Proteome of Alteromonas macleodii MIT1002 grown in nutrient-replete culture (rows 1–443 of 1773)

Alteromonas macleodii is a fast-growing, copiotrophic marine gammaproteobacterium. Strain MIT1002 was isolated from a culture of the cyanobacterium Prochlorococcus and is used to study heterotroph–phytoplankton interactions. Whole cells from nutrient-replete cultures were digested and analysed by label-free LC-MS/MS, and proteins are ranked by spectral counts as a baseline view of protein allocation.

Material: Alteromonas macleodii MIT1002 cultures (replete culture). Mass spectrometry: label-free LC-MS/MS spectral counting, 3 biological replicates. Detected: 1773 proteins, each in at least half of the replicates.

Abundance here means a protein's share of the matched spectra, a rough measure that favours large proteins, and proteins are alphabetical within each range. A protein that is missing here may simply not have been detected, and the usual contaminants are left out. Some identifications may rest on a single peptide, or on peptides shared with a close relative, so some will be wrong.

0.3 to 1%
gene or accession	description
VTP50746.1	aconitase
VTP51002.1	phosphoribosylformylglycinamidine synthase
VTP51270.1	Protein of unknown function (DUF3584)
VTP51562.1	molecular chaperone DnaK
VTP51582.1	carbamoyl-phosphate synthase large subunit
VTP51678.1	translation elongation factor 2 (EF-2/EF-G)
VTP52274.1	isocitrate dehydrogenase
VTP52386.1	polyribonucleotide nucleotidyltransferase
VTP52506.1	2-oxoglutarate dehydrogenase E1 component
VTP52676.1	glutamate dehydrogenase (NAD)
VTP52974.1	small subunit ribosomal protein S1
VTP53911.1	ATP-dependent Clp protease ATP-binding subunit ClpB
VTP54543.1	pyruvate dehydrogenase E1 component
VTP54799.1	glutamate synthase (NADPH) large subunit
VTP55487.1	Phosphoenolpyruvate carboxylase
VTP55572.1	translation elongation factor 1A (EF-1A/EF-Tu)
VTP55972.1	DNA-directed RNA polymerase subunit beta'
VTP55974.1	DNA-directed RNA polymerase subunit beta
VTP56376.1	chaperonin GroEL
VTP56730.1	ATP synthase F1 subcomplex beta subunit
VTP56734.1	F-type H+-transporting ATPase subunit alpha

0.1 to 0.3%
id	description
VTP49999.1	DNA polymerase III
VTP50001.1	DNA gyrase subunit B
VTP50003.1	glycyl-tRNA synthetase beta chain
VTP50170.1	excinuclease ABC subunit A
VTP50339.1	Outer membrane receptor proteins
VTP50363.1	phosphoglycerate mutase
VTP50372.1	LSU ribosomal protein L2P
VTP50375.1	SSU ribosomal protein S3P
VTP50386.1	peptidyl-dipeptidase Dcp
VTP50416.1	DNA topoisomerase IV subunit A
VTP50420.1	succinylglutamic semialdehyde dehydrogenase
VTP50422.1	acetylornithine aminotransferase apoenzyme
VTP50439.1	penicillin-binding protein 1A
VTP50440.1	NAD-dependent malic enzyme
VTP50452.1	argininosuccinate lyase
VTP50453.1	argininosuccinate synthase
VTP50486.1	acetolactate synthase
VTP50498.1	ATP-dependent RNA helicase RhlB
VTP50500.1	transcription termination factor Rho
VTP50515.1	Adenylosuccinate synthetase
VTP50520.1	gamma-glutamyltranspeptidase / glutathione hydrolase
VTP50554.1	3-hydroxyacyl-CoA dehydrogenase / enoyl-CoA hydratase / 3-hydroxybutyryl-CoA epimerase / enoyl-CoA isomerase
VTP50616.1	L-proline dehydrogenase /delta-1-pyrroline-5-carboxylate dehydrogenase
VTP50644.1	uroporphyrinogen-III C-methyltransferase /precorrin-2 dehydrogenase
VTP50645.1	ATP-dependent RNA helicase CsdA
VTP50646.1	putative PEP-CTERM system TPR-repeat lipoprotein
VTP50649.1	outer membrane protein
VTP50711.1	RNA polymerase
VTP50723.1	Peptidase family M49
VTP50752.1	aconitase
VTP50754.1	aspartate kinase
VTP50756.1	methyl-accepting chemotaxis sensory transducer
VTP50761.1	periplasmic chaperone for outer membrane proteins SurA
VTP50820.1	peptidase Do Serine peptidase. MEROPS family S01B
VTP50830.1	Outer membrane receptor proteins
VTP50838.1	transketolase
VTP50840.1	phosphoglycerate kinase
VTP50849.1	polyphosphate kinase
VTP50867.1	leukotriene A-4 hydrolase/aminopeptidase
VTP50896.1	HlyD family secretion protein
VTP50897.1	ribosome-dependent ATPase
VTP50923.1	3-isopropylmalate dehydratase
VTP50924.1	3-isopropylmalate dehydrogenase
VTP50925.1	2-isopropylmalate synthase
VTP50927.1	enolase
VTP50928.1	CTP synthase
VTP50952.1	contains SLBB domain of the beta-grasp fold
VTP50957.1	UDP-glucose pyrophosphorylase
VTP50959.1	isocitrate dehydrogenase (NAD+)
VTP50969.1	glucose-1-phosphate adenylyltransferase
VTP50970.1	heat shock protein Hsp20
VTP50977.1	
VTP50979.1	SSU ribosomal protein S2P
VTP50980.1	translation elongation factor Ts (EF-Ts)
VTP50987.1	Beta-barrel assembly machine subunit BamA
VTP50993.1	DNA polymerase III
VTP50994.1	acetyl-CoA carboxylase carboxyltransferase subunit alpha
VTP51080.1	chemotaxis family
VTP51088.1	methionine synthase (B12-dependent)
VTP51092.1	methyl-accepting chemotaxis sensory transducer with Cache sensor
VTP51099.1	endothelin-converting enzyme Metallo peptidase. MEROPS family M13
VTP51102.1	alanyl-tRNA synthetase
VTP51106.1	alpha subunit
VTP51127.1	TonB-dependent Receptor Plug Domain
VTP51133.1	Protein of unknown function (DUF3450)
VTP51134.1	outer membrane transport energization protein ExbB
VTP51138.1	Tetratricopeptide repeat-containing protein
VTP51161.1	arginyl-tRNA synthetase
VTP51165.1	alcohol dehydrogenase (cytochrome c)
VTP51184.1	class II
VTP51189.1	zinc protease
VTP51201.1	
VTP51204.1	iron complex outermembrane recepter protein
VTP51231.1	asparagine synthase (glutamine-hydrolysing)
VTP51232.1	M28 family
VTP51236.1	sulfate adenylyltransferase subunit 1
VTP51244.1	DUF885 familyt
VTP51252.1	3-hydroxyacyl-CoA dehydrogenase / enoyl-CoA hydratase / 3-hydroxybutyryl-CoA epimerase
VTP51332.1	aspartyl-tRNA synthetase
VTP51350.1	TolB protein
VTP51370.1	aspartate-semialdehyde dehydrogenase
VTP51408.1	asparaginyl-tRNA synthetase
VTP51440.1	3-deoxy-D-arabinoheptulosonate-7-phosphate synthase
VTP51462.1	glutamyl-tRNA synthetase
VTP51564.1	molecular chaperone DnaJ
VTP51596.1	phosphotransacetylase
VTP51628.1	iron complex outermembrane recepter protein
VTP51650.1	ribose-phosphate pyrophosphokinase
VTP51698.1	phosphoglucomutase
VTP51700.1	starch phosphorylase
VTP51835.1	Ser-tRNA(Thr) hydrolase /threonyl-tRNA synthetase
VTP51849.1	Putative beta-barrel porin 2
VTP51853.1	capsular exopolysaccharide family
VTP51900.1	alpha subunit
VTP51902.1	phenylalanyl-tRNA synthetase beta subunit
VTP51950.1	glucose-1-phosphate adenylyltransferase
VTP52032.1	DNA topoisomerase I
VTP52070.1	
VTP52110.1	peptidyl-dipeptidase A
VTP52156.1	NusA antitermination factor
VTP52158.1	bacterial translation initiation factor 2 (bIF-2)
VTP52182.1	peroxiredoxin (alkyl hydroperoxide reductase subunit C)
VTP52246.1	phosphoenolpyruvate synthase
VTP52252.1	beta subunit
VTP52266.1	Adenylosuccinate lyase
VTP52280.1	ATP-dependent Clp protease ATP-binding subunit ClpA
VTP52292.1	signal peptide peptidase A. Serine peptidase. MEROPS family S49
VTP52326.1	leucyl-tRNA synthetase
VTP52342.1	membrane protease FtsH catalytic subunit
VTP52456.1	cell division protein ZipA
VTP52496.1	citrate synthase
VTP52502.1	succinate dehydrogenase subunit A
VTP52504.1	succinate dehydrogenase subunit B
VTP52508.1	2-oxoglutarate dehydrogenase E2 component
VTP52510.1	succinyl-CoA synthetase (ADP-forming) beta subunit
VTP52512.1	succinyl-CoA synthetase (ADP-forming) alpha subunit
VTP52514.1	iron complex outermembrane recepter protein
VTP52538.1	glutaminyl-tRNA synthetase
VTP52628.1	class I
VTP52632.1	GlyGly-CTERM domain-containing protein
VTP52658.1	C-terminal processing peptidase-1. Serine peptidase. MEROPS family S41A
VTP52670.1	Protein of unknown function (DUF1329)
VTP52944.1	TonB-dependent Receptor Plug Domain
VTP52948.1	seryl-tRNA synthetase
VTP52962.1	L-alanine dehydrogenase
VTP52980.1	phosphoserine aminotransferase apoenzyme
VTP52982.1	DNA gyrase subunit A
VTP52986.1	ribonucleoside-diphosphate reductase class Ia alpha subunit
VTP53006.1	phosphoribosylaminoimidazole-succinocarboxamide synthase
VTP53039.1	acyl-CoA dehydrogenase
VTP53069.1	cysteine synthase
VTP53131.1	aspartate aminotransferase
VTP53149.1	iron complex outermembrane recepter protein
VTP53159.1	Multidrug efflux pump subunit AcrB
VTP53239.1	anaerobic
VTP53371.1	protein of unknown function (DUF349)
VTP53393.1	4-alpha-glucanotransferase
VTP53395.1	glyceraldehyde-3-phosphate dehydrogenase (NAD+)
VTP53403.1	6-phosphogluconate dehydratase
VTP53407.1	glucose-6-phosphate 1-dehydrogenase
VTP53411.1	pyruvate kinase
VTP53572.1	methionyl-tRNA synthetase
VTP53598.1	Uncharacterized membrane protein YqiK
VTP53647.1	3-oxoacyl-[acyl-carrier-protein] synthase I
VTP53685.1	Predicted Zn-dependent peptidase
VTP53831.1	ATP phosphoribosyltransferase (homohexameric)
VTP53855.1	Outer membrane receptor proteins
VTP53861.1	Adenylate kinase
VTP53863.1	molecular chaperone HtpG
VTP53899.1	putative PEP-CTERM system TPR-repeat lipoprotein
VTP53953.1	4-dihydroxy-2-butanone 4-phosphate synthase
VTP53961.1	serine hydroxymethyltransferase
VTP53965.1	ATP-binding cassette protein
VTP53986.1	GTP-binding protein LepA
VTP54040.1	Isoleucyl-tRNA synthetase
VTP54066.1	peptidyl-prolyl cis-trans isomerase D
VTP54070.1	ATP-dependent proteinase. Serine peptidase. MEROPS family S16
VTP54074.1	ATP-dependent Clp protease ATP-binding subunit ClpX
VTP54078.1	trigger factor
VTP54086.1	prolyl-tRNA synthetase
VTP54096.1	GMP synthase (glutamine-hydrolyzing)
VTP54098.1	inosine-5'-monophosphate dehydrogenase
VTP54114.1	histidyl-tRNA synthetase
VTP54116.1	4-hydroxy-3-methylbut-2-en-1-yl diphosphate synthase
VTP54161.1	preprotein translocase subunit SecD
VTP54197.1	alkaline phosphatase
VTP54227.1	Tetratricopeptide repeat-containing protein
VTP54285.1	PEP-CTERM locus subfamily
VTP54344.1	arginine decarboxylase
VTP54482.1	glycine dehydrogenase
VTP54523.1	D-3-phosphoglycerate dehydrogenase
VTP54539.1	dihydrolipoamide dehydrogenase
VTP54541.1	pyruvate dehydrogenase E2 component (dihydrolipoamide acetyltransferase)
VTP54571.1	protein translocase subunit secA
VTP54696.1	transaldolase
VTP54698.1	glucose-6-phosphate isomerase
VTP54704.1	L-threonine synthase
VTP54708.1	aspartate kinase /homoserine dehydrogenase
VTP54754.1	carboxynorspermidine dehydrogenase
VTP54786.1	iron complex outermembrane recepter protein
VTP54791.1	2-methylcitrate dehydratase (trans-methylaconitate-forming)
VTP54801.1	glutamate synthase (NADPH) small subunit
VTP54823.1	tyrosyl-tRNA synthetase
VTP54883.1	GTP-binding protein
VTP54887.1	L-glutamine synthetase
VTP54911.1	valyl-tRNA synthetase
VTP55157.1	aldehyde dehydrogenase
VTP55177.1	D-lactate dehydrogenase
VTP55205.1	catalase-peroxidase
VTP55263.1	sulfite reductase (NADPH) beta subunit
VTP55265.1	sulfite reductase (NADPH) alpha subunit
VTP55393.1	dipeptidyl-peptidase IV Serine peptidase. MEROPS family S09B
VTP55471.1	Na+-transporting NADH:ubiquinone oxidoreductase subunit F
VTP55481.1	Na+-transporting NADH:ubiquinone oxidoreductase subunit A
VTP55483.1	enoyl-[acyl-carrier protein] reductase / trans-2-enoyl-CoA reductase (NAD+)
VTP55489.1	malate dehydrogenase (NAD)
VTP55495.1	Carboxypeptidase regulatory-like domain-containing protein
VTP55505.1	Isopenicillin N synthase
VTP55538.1	acetyl-coenzyme A synthetase
VTP55540.1	hypothetical protein MIT1002_03517
VTP55604.1	UDPglucose 6-dehydrogenase
VTP55614.1	GT2 family
VTP55616.1	Sulfotransferase family protein
VTP55630.1	Polysaccharide pyruvyl transferase
VTP55654.1	mannose-6-phosphate isomerase
VTP55662.1	DNA-directed RNA polymerase subunit alpha
VTP55664.1	SSU ribosomal protein S4P
VTP55674.1	LSU ribosomal protein L15P
VTP55678.1	SSU ribosomal protein S5P
VTP55682.1	LSU ribosomal protein L6P
VTP55688.1	LSU ribosomal protein L5P
VTP55754.1	oligopeptidase A Metallo peptidase. MEROPS family M03A
VTP55772.1	Imidazolonepropionase
VTP55966.1	translation elongation factor 2 (EF-2/EF-G)
VTP55968.1	SSU ribosomal protein S7P
VTP55978.1	LSU ribosomal protein L10P
VTP55980.1	LSU ribosomal protein L1P
VTP55996.1	putative endopeptidase
VTP56076.1	protease FtsH subunit HflC
VTP56078.1	protease FtsH subunit HflK
VTP56092.1	NAD(P)H-hydrate epimerase
VTP56110.1	OOP family
VTP56298.1	glutamine--fructose-6-phosphate transaminase
VTP56304.1	glucosamine-1-phosphate N-acetyltransferase
VTP56316.1	arginine decarboxylase
VTP56326.1	TonB-dependent receptor
VTP56392.1	acetyl-CoA carboxylase
VTP56424.1	phosphoribosylaminoimidazolecarboxamide formyltransferase / IMP cyclohydrolase
VTP56428.1	phosphoribosylamine--glycine ligase
VTP56450.1	phosphoenolpyruvate carboxykinase (ATP)
VTP56458.1	general secretion pathway protein D
VTP56520.1	FKBP-type peptidyl-prolyl cis-trans isomerase FkpA
VTP56530.1	uncharacterized protein MIT1002_04012
VTP56586.1	L-threonine ammonia-lyase
VTP56588.1	dihydroxyacid dehydratase
VTP56595.1	ketol-acid reductoisomerase
VTP56619.1	hypothetical protein MIT1002_04057
VTP56732.1	ATP synthase F1 subcomplex gamma subunit
VTP56738.1	ATP synthase F0 subcomplex B subunit
VTP56746.1	ParB family
VTP56764.1	protein translocase subunit yidC
VTP58127.1	Methyl-accepting chemotaxis protein (MCP) signalling domain-containing protein

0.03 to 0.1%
gene or accession	protein name
VTP50004.1	glycyl-tRNA synthetase alpha chain
VTP50011.1	DNA polymerase I
VTP50046.1	Exopolysaccharide biosynthesis protein YbjH
VTP50056.1	2-amino-3-ketobutyrate coenzyme A ligase
VTP50093.1	hydroxymethylbilane synthase
VTP50099.1	metal dependent phosphohydrolase
VTP50125.1	membrane fusion protein
VTP50151.1	diaminopimelate decarboxylase
VTP50161.1	inorganic pyrophosphatase
VTP50218.1	microcin-processing peptidase 2. Unknown type peptidase. MEROPS family U62
VTP50221.1	microcin-processing peptidase 1. Unknown type peptidase. MEROPS family U62
VTP50224.1	two component transcriptional regulator
VTP50258.1	Ferredoxin-NADP reductase
VTP50274.1	Cu+-exporting ATPase
VTP50320.1	Cu+-exporting ATPase
VTP50362.1	branched chain amino acid aminotransferase apoenzyme
VTP50368.1	SSU ribosomal protein S10P
VTP50369.1	LSU ribosomal protein L3P
VTP50370.1	LSU ribosomal protein L4P
VTP50374.1	LSU ribosomal protein L22P
VTP50389.1	formyltetrahydrofolate deformylase
VTP50394.1	penicillin-binding protein 1B
VTP50408.1	aspartate carbamoyltransferase
VTP50425.1	tryptophanyl-tRNA synthetase
VTP50454.1	ornithine carbamoyltransferase
VTP50482.1	Outer membrane receptor proteins
VTP50507.1	starvation-inducible DNA-binding protein
VTP50511.1	thioredoxin
VTP50553.1	3-ketoacyl-CoA thiolase
VTP50556.1	Xaa-Pro dipeptidase Metallo peptidase. MEROPS family M24B
VTP50559.1	LSU ribosomal protein L21P
VTP50572.1	R subunit
VTP50612.1	TIGR03545 family protein
VTP50686.1	methyl-accepting chemotaxis sensory transducer with Pas/Pac sensor
VTP50710.1	Methyl-accepting chemotaxis protein
VTP50724.1	HD-like signal output (HDOD) domain
VTP50728.1	signal transduction histidine kinase
VTP50790.1	LSU ribosomal protein L13P
VTP50791.1	SSU ribosomal protein S9P
VTP50792.1	ubiquinol-cytochrome c reductase iron-sulfur subunit
VTP50794.1	ubiquinol-cytochrome c reductase cytochrome c1 subunit
VTP50837.1	methionine adenosyltransferase
VTP50841.1	fructose-bisphosphate aldolase
VTP50881.1	urocanate hydratase
VTP50917.1	ATP-dependent RNA helicase SrmB
VTP50929.1	DNA mismatch repair protein MutS
VTP50931.1	recombination protein RecA
VTP50946.1	UDP-galactose 4-epimerase
VTP50976.1	
VTP50982.1	ribosome recycling factor
VTP51087.1	5-methyltetrahydrofolate--homocysteine methyltransferase
VTP51209.1	peroxiredoxin (alkyl hydroperoxide reductase subunit C)
VTP51222.1	electron transport complex protein RnfC
VTP51239.1	sulfate adenylyltransferase subunit 2
VTP51251.1	3-ketoacyl-CoA thiolase
VTP51296.1	LSU ribosomal protein L19P
VTP51302.1	3-deoxy-D-arabinoheptulosonate-7-phosphate synthase
VTP51352.1	peptidoglycan-associated lipoprotein
VTP51500.1	beta chain
VTP51598.1	Imidazolonepropionase
VTP51606.1	phosphate starvation-inducible protein PhoH
VTP51640.1	hypothetical protein MIT1002_01504
VTP51644.1	LSU ribosomal protein L25P
VTP51658.1	bacterial peptide chain release factor 1 (bRF-1)
VTP51696.1	negative regulator of replication initiation SeqA
VTP51920.1	transcription-repair coupling factor
VTP51966.1	isovaleryl-CoA dehydrogenase
VTP51971.1	acetyl-CoA C-acetyltransferase
VTP51979.1	hypothetical protein MIT1002_01675
VTP52084.1	3-oxoacyl-[acyl-carrier-protein] synthase III
VTP52088.1	3-oxoacyl-[acyl-carrier-protein] reductase
VTP52168.1	hypothetical protein MIT1002_01777
VTP52201.1	uncharacterized radical SAM protein YgiQ
VTP52288.1	thioredoxin reductase (NADPH)
VTP52308.1	penicillin-binding protein 6. Serine peptidase. MEROPS family S11
VTP52348.1	triosephosphate isomerase
VTP52380.1	glutamate-5-semialdehyde dehydrogenase
VTP52396.1	AAA domain-containing protein
VTP52410.1	hypothetical protein MIT1002_01900
VTP52490.1	phosphomannomutase
VTP52542.1	Pla-1/cef family
VTP52566.1	hypothetical protein MIT1002_01978
VTP52634.1	2-oxoisovalerate dehydrogenase E1 component alpha subunit
VTP52636.1	2-oxoisovalerate dehydrogenase E1 component beta subunit
VTP52638.1	2-oxoisovalerate dehydrogenase E2 component (dihydrolipoyl transacylase)
VTP52668.1	Protein of unknown function (DUF1302)
VTP52686.1	Protein of unknown function (DUF3466)
VTP52860.1	bacterioferritin
VTP52862.1	bacterioferritin
VTP52872.1	cytochrome c oxidase cbb3-type subunit 3
VTP52902.1	thiol peroxidase (atypical 2-Cys peroxiredoxin)
VTP53043.1	LuxR family
VTP53167.1	electron transfer flavoprotein beta subunit
VTP53169.1	electron-transferring-flavoprotein dehydrogenase
VTP53205.1	alanine-synthesizing transaminase
VTP53231.1	Outer membrane receptor proteins
VTP53275.1	protein of unknown function (DUF5117)
VTP53277.1	putative protease
VTP53293.1	TonB-dependent Receptor Plug Domain
VTP53319.1	Long-chain acyl-CoA synthetase (AMP-forming)
VTP53381.1	glyceraldehyde 3-phosphate dehydrogenase
VTP53391.1	
VTP53399.1	2-keto-3-deoxy-phosphogluconate aldolase
VTP53405.1	6-phosphogluconolactonase
VTP53409.1	RpiR family
VTP53500.1	Aminopeptidase N
VTP53633.1	amidophosphoribosyltransferase
VTP53637.1	acetyl-CoA carboxylase carboxyltransferase subunit alpha
VTP53640.1	aspartate semialdehyde dehydrogenase
VTP53833.1	histidinol dehydrogenase
VTP53943.1	1-deoxy-D-xylulose-5-phosphate synthase
VTP53951.1	
VTP53984.1	signal peptidase I Serine peptidase. MEROPS family S26A
VTP53996.1	L-aspartate oxidase
VTP54010.1	NH(3)-dependent NAD(+) synthetase
VTP54076.1	ATP-dependent Clp protease proteolytic subunit ClpP
VTP54110.1	Beta-barrel assembly machine subunit BamB
VTP54112.1	Putative negative regulator of RcsB-dependent stress response
VTP54125.1	nucleoside diphosphate kinase
VTP54139.1	Iron-regulated ABC transporter membrane component SufB
VTP54165.1	tRNA-guanine transglycosylase
VTP54209.1	UDP-glucuronate 4-epimerase
VTP54310.1	Acyl-CoA dehydrogenase
VTP54577.1	cell division protein FtsZ
VTP54579.1	cell division protein FtsA
VTP54583.1	D-alanine--D-alanine ligase
VTP54608.1	SapC protein
VTP54643.1	small conductance mechanosensitive channel
VTP54657.1	pilus retraction ATPase PilT
VTP54670.1	DUF885 familyt
VTP54714.1	S-(hydroxymethyl)glutathione dehydrogenase / alcohol dehydrogenase
VTP54756.1	carboxynorspermidine decarboxylase
VTP54797.1	PAS/PAC sensor hybrid histidine kinase
VTP54879.1	cystathione beta-lyase
VTP54915.1	aminopeptidase A. Metallo peptidase. MEROPS family M17
VTP55062.1	Xaa-Pro aminopeptidase
VTP55097.1	Outer membrane receptor proteins
VTP55167.1	methylmalonate-semialdehyde dehydrogenase [acylating]
VTP55251.1	NAD(P) transhydrogenase
VTP55257.1	response regulator receiver modulated diguanylate cyclase/phosphodiesterase
VTP55293.1	type I restriction enzyme M protein
VTP55295.1	R subunit
VTP55309.1	hypothetical protein MIT1002_03402
VTP55335.1	diguanylate cyclase (GGDEF) domain-containing protein
VTP55343.1	S-formylglutathione hydrolase
VTP55477.1	Na+-transporting NADH:ubiquinone oxidoreductase subunit C
VTP55529.1	hypothetical protein MIT1002_03512
VTP55606.1	6-dehydratase
VTP55620.1	Protein of unknown function (DUF563)
VTP55626.1	GT2 family
VTP55668.1	SSU ribosomal protein S13P
VTP55690.1	LSU ribosomal protein L24P
VTP55692.1	LSU ribosomal protein L14P
VTP55702.1	
VTP55728.1	Bacteriophytochrome (light-regulated signal transduction histidine kinase)
VTP55776.1	hypothetical protein MIT1002_03644
VTP55811.1	3-hydroxy-3-methylglutaryl-coenzyme A reductase
VTP55827.1	ATP-dependent HslUV protease ATP-binding subunit HslU
VTP55849.1	
VTP55889.1	TraR/DksA family
VTP55988.1	transcription antitermination protein nusG
VTP56026.1	agmatine deiminase
VTP56028.1	N-carbamoylputrescine amidase
VTP56064.1	succinate semialdehyde dehydrogenase
VTP56098.1	uroporphyrinogen decarboxylase
VTP56112.1	primary replicative DNA helicase
VTP56138.1	LSU ribosomal protein L9P
VTP56150.1	methyl-accepting chemotaxis sensory transducer with Pas/Pac sensor
VTP56180.1	TonB-dependent receptor
VTP56292.1	Signal transduction histidine kinase
VTP56494.1	Polyisoprenoid-binding protein YceI
VTP56584.1	glycerol-3-phosphate acyltransferase
VTP56648.1	TIGR00255 family protein
VTP56704.1	TonB-dependent receptor
VTP56716.1	Outer membrane protein OmpA
VTP58107.1	RHS repeat-associated core domain-containing protein
VTP58112.1	protein of unknown function (DUF1259)
VTP58120.1	PAS domain S-box-containing protein
VTP58121.1	Signal transduction histidine kinase
VTP58128.1	CheW-like domain-containing protein

Because spectral counts scale with protein length, large proteins such as the RNA polymerase beta and beta' subunits and glutamate synthase rank above smaller, highly expressed ones such as most ribosomal proteins. Several TonB-dependent and other outer-membrane receptors, including one for iron complexes, rank among the top, as expected for a gram-negative heterotroph that scavenges substrates and iron. Subunit A of the sodium-pumping NADH:ubiquinone oxidoreductase, a respiratory complex typical of marine bacteria, is also prominent.